**RETREG3 Reticulophagy regulator family member 3 in Bos taurus [E1BBW7]**

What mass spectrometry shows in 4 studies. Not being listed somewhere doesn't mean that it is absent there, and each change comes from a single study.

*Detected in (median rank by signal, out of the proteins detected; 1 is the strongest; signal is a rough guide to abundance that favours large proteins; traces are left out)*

* embryo | rank 710 of 1700 (1 study)
* 4-6 cell embryo | rank 790 of 1600 (1 study)
* 8-12 cell embryo | rank 910 of 1600 (1 study)
* granulosa cells | rank 2000 of 4100 (1 study)
* myoblasts | rank 2900 of 4800 (1 study)